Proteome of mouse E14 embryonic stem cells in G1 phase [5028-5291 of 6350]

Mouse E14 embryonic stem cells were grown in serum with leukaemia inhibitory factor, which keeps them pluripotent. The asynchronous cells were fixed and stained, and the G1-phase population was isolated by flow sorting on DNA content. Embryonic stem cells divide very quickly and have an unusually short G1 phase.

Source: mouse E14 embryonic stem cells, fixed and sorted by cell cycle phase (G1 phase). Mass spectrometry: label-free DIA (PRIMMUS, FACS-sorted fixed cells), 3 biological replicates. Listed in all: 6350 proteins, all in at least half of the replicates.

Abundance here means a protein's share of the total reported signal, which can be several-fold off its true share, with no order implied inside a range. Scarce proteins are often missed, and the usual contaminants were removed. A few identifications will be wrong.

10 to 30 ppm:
- Arf-GAP with coiled-coil, ANK repeat and PH domain-containing protein 2 (Acap2) [Q6ZQK5]
- Acetyl-coenzyme A synthetase 2-like, mitochondrial (Acss1) [Q99NB1]
- Actin-related protein 5 (Actr5) [Q80US4]
- Actin-related protein 6 (Actr6) [Q9D864]
- Aftiphilin (Aftph) [Q80WT5]
- A-kinase anchor protein 10, mitochondrial (Akap10) [O88845]
- 5-aminolevulinate synthase, non-specific, mitochondrial (Alas1) [Q8VC19]
- Dol-P-Glc:Glc(2)Man(9)GlcNAc(2)-PP-Dol alpha-1,2-glucosyltransferase (Alg10b) [Q3UGP8]
- Rho GTPase-activating protein 19 (Arhgap19) [Q8BRH3]
- Aurora kinase C (Aurkc) [O88445]
- Lipid scramblase CLPTM1L (Clptm1l) [Q8BXA5]
- Conserved oligomeric Golgi complex subunit 2 (Cog2) [Q921L5]
- Coordinator of PRMT5 and differentiation stimulator (Coprs) [Q9CQ13]
- Probable ATP-dependent RNA helicase DDX59 (Ddx59) [Q9DBN9]
- Eukaryotic translation initiation factor 4E-binding protein 1 (Eif4ebp1) [Q60876]
- Enhancer of polycomb homolog 1 (Epc1) [Q8C9X6]
- Persulfide dioxygenase ETHE1, mitochondrial (Ethe1) [Q9DCM0]
- Ferric-chelate reductase 1 (FRRS1) [Q8K385]
- Beta-galactosidase (Glb1) [P23780]
- Gasdermin-D (Gsdmd) [Q9D8T2]
- E3 ubiquitin-protein ligase HECTD3 (Hectd3) [Q3U487]
- Huntingtin-interacting protein 1-related protein (Hip1r) [Q9JKY5]
- Importin-13 (Ipo13) [Q8K0C1]
- KN motif and ankyrin repeat domain-containing protein 3 (Kank3) [Q9Z1P7]
- KN motif and ankyrin repeat domain-containing protein 4 (Kank4) [Q6P9J5]
- BTB/POZ domain-containing protein KCTD5 (Kctd5) [Q8VC57]
- Kinesin-like protein KIF16B (Kif16b) [B1AVY7]
- Volume-regulated anion channel subunit LRRC8A (Lrrc8a) [Q80WG5]
- N6-Methyl-AMP deaminase (Mapda) [Q80SY6]
- E3 ubiquitin-protein ligase MIB2 (Mib2) [Q8R516]
- Protein MIS12 homolog (Mis12) [Q9CY25]
- DNA mismatch repair protein Msh3 (Msh3) [P13705]
- Alpha/beta-tubulin-N-acetyltransferase 9 (Nat9) [Q3UG98]
- Serine/threonine-protein kinase Nek3 (Nek3) [Q9R0A5]
- Serine/threonine-protein kinase Nek9 (Nek9) [Q8K1R7]
- Nuclear transcription factor Y subunit beta (Nfyb) [P63139]
- NHS-like protein 3 (Nhsl3) [A2A7S8]
- Protein Niban 1 (Niban1) [Q3UW53]
- Cytosolic 5'-nucleotidase 3A (Nt5c3a) [Q9D020]
- Protein OS-9 (Os9) [Q8K2C7]
- Serine/threonine-protein kinase PAK 3 (Pak3) [Q61036]
- PAN2-PAN3 deadenylation complex subunit Pan3 (Pan3) [Q640Q5]
- Polycomb group RING finger protein 1 (Pcgf1) [Q8R023]
- Peptide deformylase, mitochondrial (Pdf) [S4R2K0]
- Peroxisome biogenesis factor 10 (Pex10) [B1AUE5]
- Phosphorylase b kinase regulatory subunit beta (Phkb) [Q7TSH2]
- 1-phosphatidylinositol 4,5-bisphosphate phosphodiesterase delta-3 (Plcd3) [Q8K2J0]
- Plastin-3 (Pls3) [Q99K51]
- Liprin-alpha-3 (Ppfia3) [P60469]
- Peroxisome proliferator-activated receptor gamma coactivator-related protein 1 (Pprc1) [Q6NZN1]
- Mitochondrial ribonuclease P catalytic subunit (Prorp) [Q8JZY4]
- Nicotinate-nucleotide pyrophosphorylase [carboxylating] (Qprt) [Q91X91]
- Ras-related protein Rab-34 (Rab34) [Q64008]
- Cell cycle checkpoint protein RAD17 (Rad17) [Q6NXW6]
- Cell cycle checkpoint control protein RAD9A (Rad9a) [Q9Z0F6]
- Regulator of G-protein signaling 19 (Rgs19) [Q9CX84]
- E3 ubiquitin-protein ligase RNF14 (Rnf14) [Q9JI90]
- Sterol regulatory element-binding protein cleavage-activating protein (Scap) [Q6GQT6]
- Secernin-2 (Scrn2) [Q8VCA8]
- Succinate dehydrogenase cytochrome b560 subunit, mitochondrial (Sdhc) [Q9CZB0]
- Sestrin-1 (Sesn1) [P58006]
- Apoptosis regulatory protein Siva (Siva1) [O54926]
- Nonsense-mediated mRNA decay factor SMG9 (Smg9) [Q9DB90]
- Acid sphingomyelinase-like phosphodiesterase 3b (Smpdl3b) [P58242]
- snRNA-activating protein complex subunit 4 (Snapc4) [Q8BP86]
- Serine/threonine-protein kinase 38-like (Stk38l) [Q7TSE6]
- Transcription factor SPT20 homolog (Supt20h) [Q7TT00]
- Transcription initiation factor TFIID subunit 1 (Taf1) [Q80UV9]
- Dimethyladenosine transferase 2, mitochondrial (Tfb2m) [Q3TL26]
- Transcription factor E3 (Tfe3) [Q64092]
- Trans-Golgi network integral membrane protein 1 (Tgoln1) [Q62313]
- Cytotoxic granule associated RNA binding protein TIA1 (Tia1) [P52912]
- TERF1-interacting nuclear factor 2 (Tinf2) [Q9QXG9]
- TLE family member 5 (Tle5) [P63002]
- Voltage-gated monoatomic cation channel TMEM109 (Tmem109) [Q3UBX0]
- Transmembrane protein 223 (Tmem223) [Q9CQE2]
- Membralin (Tmem259) [Q8CIV2]
- Tensin-1 (Tns1) [E9Q0S6]
- E3 ubiquitin-protein ligase TTC3 (Ttc3) [O88196]
- Tubulin alpha-8 chain (Tuba8) [Q9JJZ2]
- UDP-N-acetylhexosamine pyrophosphorylase (Uap1) [Q91YN5]
- UDP-glucuronosyltransferase 1A6 (Ugt1a6) [Q64435]
- Ubiquitin-related modifier 1 (Urm1) [Q9D2P4]
- WD repeat and FYVE domain-containing protein 1 (Wdfy1) [E9Q4P1]
- AN1-type zinc finger protein 1 (Zfand1) [Q8BFR6]
- Zinc finger protein 292 (Zfp292) [Q9Z2U2]
- Zinc finger protein 42 (Zfp42) [P22227]
- Zinc finger protein 654 (Znf654) [Q9DAU9]

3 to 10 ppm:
- Alpha- and gamma-adaptin-binding protein p34 (Aagab) [Q8R2R3]
- Monoacylglycerol lipase ABHD6 (Abhd6) [Q8R2Y0]
- Protein Abitram (Abitram) [Q80ZQ9]
- Actin, gamma-enteric smooth muscle (Actg2) [P63268]
- Angiogenic factor with G patch and FHA domains 1 (Aggf1) [Q7TN31]
- Ferroptosis suppressor protein 1 (Aifm2) [Q8BUE4]
- A-kinase anchor protein 8-like (Akap8l) [Q9R0L7]
- Proline-rich AKT1 substrate 1 (Akt1s1) [Q9D1F4]
- GDP-Man:Man(3)GlcNAc(2)-PP-Dol alpha-1,2-mannosyltransferase (Alg11) [Q3TZM9]
- Alpha-1,2-mannosyltransferase ALG9 (Alg9) [Q8VDI9]
- DNA oxidative demethylase ALKBH2 (Alkbh2) [Q6P6J4]
- Ankyrin repeat domain-containing protein 49 (Ankrd49) [Q8VE42]
- ADP-ribosylation factor-like protein 6 (Arl6) [O88848]
- LisH domain-containing protein ARMC9 (Armc9) [Q9D2I5]
- Armadillo-like helical domain-containing protein 3 (Armh3) [Q6PD19]
- Arf-GAP with SH3 domain, ANK repeat and PH domain-containing protein 1 (Asap1) [Q9QWY8]
- Cysteine protease ATG4B (Atg4b) [Q8BGE6]
- Uncharacterized protein C1orf122 homolog (B1ARW8)
- Bridging integrator 3 (Bin3) [Q9JI08]
- Bridge-like lipid transfer protein family member 3B (Bltp3b) [A2RSJ4]
- Carbonic anhydrase 13 (Ca13) [Q9D6N1]
- Soluble calcium-activated nucleotidase 1 (Cant1) [Q8VCF1]
- Calpain-2 catalytic subunit (Capn2) [O08529]
- Centrosomal protein of 70 kDa (Cep70) [Q6IQY5]
- Cingulin-like protein 1 (Cgnl1) [Q6AW69]
- Chromodomain-helicase-DNA-binding protein 9 (Chd9) [Q8BYH8]
- Cytosolic iron-sulfur assembly component 3 (Ciao3) [Q7TMW6]
- Cytoskeleton-associated protein 2-like (Ckap2l) [Q7TS74]
- Clusterin-associated protein 1 (Cluap1) [Q8R3P7]
- CCR4-NOT transcription complex subunit 6-like (Cnot6l) [Q8VEG6]
- COMM domain-containing protein 3 (Commd3) [Q63829]
- Carboxypeptidase D (Cpd) [O89001]
- Cullin-4A (Cul4a) [Q3TCH7]
- Cytochrome b5 reductase 4 (Cyb5r4) [Q3TDX8]
- D-2-hydroxyglutarate dehydrogenase, mitochondrial (D2hgdh) [Q8CIM3]
- Differentially expressed in FDCP 6 (Def6) [Q8C2K1]
- DEP domain-containing mTOR-interacting protein (Deptor) [Q570Y9]
- Protein diaphanous homolog 2 (Diaph2) [O70566]
- Disks large homolog 3 (Dlg3) [P70175]
- 5-hydroxymethyl-dUMP N-hydrolase (Dnph1) [Q80VJ3]
- 2-(3-amino-3-carboxypropyl)histidine synthase subunit 1 (Dph1) [Q5NCQ5]
- Diphthine--ammonia ligase (Dph6) [Q9CQ28]
- D-aminoacyl-tRNA deacylase 2 (Dtd2) [Q8BHA3]
- Dystrobrevin alpha (Dtna) [Q9D2N4]
- Dynein light chain Tctex-type 1 (Dynlt1) [P51807]
- Band 4.1-like protein 5 (Epb41l5) [Q8BGS1]
- Protein FAM234A (Fam234a) [Q8C0Z1]
- Protein FAM76A (Fam76a) [Q922G2]
- F-box only protein 2 (Fbxo2) [Q80UW2]
- Focadhesin (Focad) [A2AKG8]
- Glutamyl-tRNA(Gln) amidotransferase subunit B, mitochondrial (Gatb) [Q99JT1]
- Gametogenetin-binding protein 2 (Ggnbp2) [Q5SV77]
- Glycerol kinase (Gk) [Q64516]
- GMP reductase 2 (Gmpr2) [Q99L27]
- N-acetylglucosamine-6-sulfatase (Gns) [Q8BFR4]
- Protein GPR107 (Gpr107) [Q8BUV8]
- Glycogenin-1 (Gyg1) [Q9R062]
- Serine/threonine-protein kinase haspin (Haspin) [Q9Z0R0]
- Histone deacetylase 4 (Hdac4) [Q6NZM9]
- SWI/SNF-related matrix-associated actin-dependent regulator of chromatin subfamily E member 1-related (Hmg20b) [Q9Z104]
- Homer protein homolog 3 (Homer3) [Q99JP6]
- Little elongation complex subunit 2 (Ice2) [Q3UZ18]
- Inhibitor of growth protein 1 (Ing1) [Q9QXV3]
- Inhibitor of growth protein 2 (Ing2) [Q9ESK4]
- KAT8 regulatory NSL complex subunit 3 (Kansl3) [A2RSY1]
- Kelch repeat and BTB domain-containing protein 11 (Kbtbd11) [Q8BNW9]
- Kinesin-like protein KIF3A (Kif3a) [P28741]
- Kinesin-like protein KIF3B (Kif3b) [Q61771]
- Kinesin-like protein KIFC3 (Kifc3) [O35231]
- Kinesin light chain 1 (Klc1) [O88447]
- Krueppel-like factor 13 (Klf13) [Q9JJZ6]
- Proto-oncogene tyrosine-protein kinase LCK (Lck) [P06240]
- Left-right determination factor 2 (Lefty2/Lefty1) [P57785]
- Lipoyl amidotransferase LIPT1, mitochondrial (Lipt1) [Q8VCM4]
- VIP36-like protein (Lman2l) [P59481]
- Lipopolysaccharide-responsive and beige-like anchor protein (Lrba) [Q9ESE1]
- U7 snRNA-associated Sm-like protein LSm11 (Lsm11) [Q8BUV6]
- Lipolysis-stimulated lipoprotein receptor (Lsr) [Q99KG5]
- Lysosomal alpha-mannosidase (Man2b1) [O09159]
- Mitogen-activated protein kinase 8 (Mapk8) [Q91Y86]
- Mediator of RNA polymerase II transcription subunit 31 (Med31) [Q9CXU1]
- Mediator of RNA polymerase II transcription subunit 9 (Med9) [Q8VCS6]
- Myocyte-specific enhancer factor 2D (Mef2d) [Q63943]
- Mesoderm induction early response protein 1 (Mier1) [Q5UAK0]
- DNA-3-methyladenine glycosylase (Mpg) [Q04841]
- Mitochondrial inner membrane protein Mpv17 (Mpv17) [P19258]
- Small ribosomal subunit protein bS18m (Mrps18c) [Q8R2L5]
- Mdm2-binding protein (Mtbp) [Q8BJS8]
- Myotubularin (Mtm1) [Q9Z2C5]
- NADH-ubiquinone oxidoreductase chain 4 (Mtnd4) [P03911]
- NEDD4-binding protein 3 (N4bp3) [Q8C7U1]
- Condensin-2 complex subunit H2 (Ncaph2) [Q8BSP2]
- NCK-interacting protein with SH3 domain (Nckipsd) [Q9ESJ4]
- Protein NDRG2 (Ndrg2) [Q9QYG0]
- Arginine-hydroxylase NDUFAF5, mitochondrial (Ndufaf5) [A2APY7]
- Nectin-1 (Nectin1) [Q9JKF6]
- NK-tumor recognition protein (Nktr) [P30415]
- Neurogenic locus notch homolog protein 1 (Notch1) [Q01705]
- Nuclear speckle splicing regulatory protein 1 (Nsrp1) [Q5NCR9]
- Diphosphoinositol polyphosphate phosphohydrolase 1 (Nudt3) [Q9JI46]
- Protein odr-4 homolog (Odr4) [Q4PJX1]
- Oxysterol-binding protein-related protein 10 (Osbpl10) [S4R1M9]
- Pre-B-cell leukemia transcription factor 2 (Pbx2) [O35984]
- PDZ domain-containing protein 11 (Pdzd11) [Q9CZG9]
- Protein PET100 homolog, mitochondrial (Pet100) [P0DJE0]
- Phagosome assembly factor 1 (Phaf1) [Q922R1]
- Pleckstrin homology domain-containing family A member 1 (Plekha1) [Q8BUL6]
- DNA-directed RNA polymerase III subunit RPC10 (Polr3k) [Q9CQZ7]
- Sulfhydryl oxidase 2 (Qsox2) [Q3TMX7]
- Rab5 GDP/GTP exchange factor (Rabgef1) [Q9JM13]
- Retinoic acid early-inducible protein 1-beta (Raet1b) [O08603]
- Ras-related protein Ral-B (Ralb) [Q9JIW9]
- Rap1 GTPase-GDP dissociation stimulator 1 (Rap1gds1) [E9Q912]
- RanBP-type and C3HC4-type zinc finger-containing protein 1 (Rbck1) [Q9WUB0]
- Retinoblastoma-like protein 2 (Rbl2) [Q64700]
- Rabenosyn-5 (Rbsn) [Q80Y56]
- RCC1 and BTB domain-containing protein 1 (Rcbtb1) [Q6NXM2]
- Retinol dehydrogenase 13 (Rdh13) [Q8CEE7]
- Inactive rhomboid protein 1 (Rhbdf1) [Q6PIX5]
- Chaperone Ric-8B (Ric8b) [Q80XE1]
- Ribonuclease H1 (Rnaseh1) [O70338]
- E3 ubiquitin-protein ligase RNF31 (Rnf31) [Q924T7]
- Protein rogdi homolog (Rogdi) [Q3TDK6]
- Retinitis pigmentosa 9 protein homolog (rp9) [P97762]
- Sacsin (Sacs) [Q9JLC8]
- Sec1 family domain-containing protein 2 (Scfd2) [Q8BTY8]
- Sentrin-specific protease 6 (Senp6) [Q6P7W0]
- Serine/threonine-protein kinase Sgk1 (Sgk1) [Q9WVC6]
- Shugoshin 1 (Sgo1) [Q9CXH7]
- SH2B adapter protein 1 (Sh2b1) [Q91ZM2]
- Single Ig IL-1-related receptor (Sigirr) [Q9JLZ8]
- Mitochondrial ornithine transporter 1 (Slc25a15) [Q9WVD5]
- Long-chain fatty acid transport protein 1 (Slc27a1) [Q60714]
- Proton-coupled zinc antiporter SLC30A5 (Slc30a5) [Q8R4H9]
- Zinc transporter SLC39A7 (Slc39a7) [Q31125]
- Sodium bicarbonate cotransporter 3 (Slc4a7) [Q8BTY2]
- Sorting nexin-15 (Snx15) [Q91WE1]
- Sterol regulatory element-binding protein 2 (Srebf2) [Q3U1N2]
- SURP and G-patch domain-containing protein 2 (Sugp2) [Q8CH09]
- Small ubiquitin-related modifier 3 (Sumo3) [Q9Z172]
- SUN domain-containing protein 2 (Sun2) [Q8BJS4]
- Supervillin (Svil) [Q8K4L3]
- Tyrosine-protein kinase SYK (Syk) [P48025]
- Synergin gamma (Synrg) [Q5SV85]
- TGF-beta-activated kinase 1 and MAP3K7-binding protein 1 (Tab1) [Q8CF89]
- TAF5-like RNA polymerase II p300/CBP-associated factor-associated factor 65 kDa subunit 5L (Taf5l) [Q91WQ5]
- Serine/threonine-protein kinase TAO2 (Taok2) [Q6ZQ29]
- TBC1 domain family member 25 (Tbc1d25) [A1A5B6]
- Testis-expressed protein 2 (Tex2) [Q6ZPJ0]
- Transcription factor AP-2 gamma (Tfap2c) [Q61312]
- TCF3 fusion partner homolog (Tfpt) [Q3U1J1]
- Transmembrane protein 237 (Tmem237) [Q3V0J1]
- Mechanosensitive cation channel TMEM63B (Tmem63b) [Q3TWI9]
- Trinucleotide repeat-containing gene 6B protein (Tnrc6b) [Q8BKI2]
- Torsin-2A (Tor2a) [Q8R1J9]
- E3 ubiquitin ligase TRAF3IP2 (Traf3ip2) [Q8N7N6]
- Trafficking protein particle complex subunit 2 (Trappc2) [Q9CQP2]
- Tripartite motif-containing protein 59 (Trim59) [Q922Y2]
- tRNA (adenine(58)-N(1))-methyltransferase catalytic subunit TRMT61A (Trmt61a) [Q80XC2]
- Pseudouridylate synthase TRUB2, mitochondrial (Trub2) [Q91WG3]
- TELO2-interacting protein 1 homolog (Tti1) [Q91V83]
- Ubiquitin carboxyl-terminal hydrolase 37 (Usp37) [Q8C0R0]
- Ubiquitin carboxyl-terminal hydrolase 45 (Usp45) [Q8K387]
- von Hippel-Lindau disease tumor suppressor (Vhl) [P40338]
- Vacuolar protein sorting-associated protein 37B (Vps37b) [Q8R0J7]
- Tryptophan--tRNA ligase, mitochondrial (Wars2) [Q9CYK1]
- WD repeat and coiled-coil-containing protein (Wdcp) [Q6NV72]
- GATOR2 complex protein WDR59 (Wdr59) [Q8C0M0]
- WD repeat-containing protein 91 (Wdr91) [Q7TMQ7]
- XIAP-associated factor 1 (Xaf1) [Q5NBU8]
- X-linked lymphocyte-regulated protein 5C (Xlr5c) [Q9JJR2]
- Zinc finger CCHC domain-containing protein 17 (Zcchc17) [Q9ESX4]
- Zinc finger protein-like 1 (Zfpl1) [Q9DB43]
- Zinc finger FYVE domain-containing protein 16 (Zfyve16) [Q80U44]
- Zinc finger MYND domain-containing protein 15 (Zmynd15) [Q8C0R7]
- DNA annealing helicase and endonuclease ZRANB3 (Zranb3) [Q6NZP1]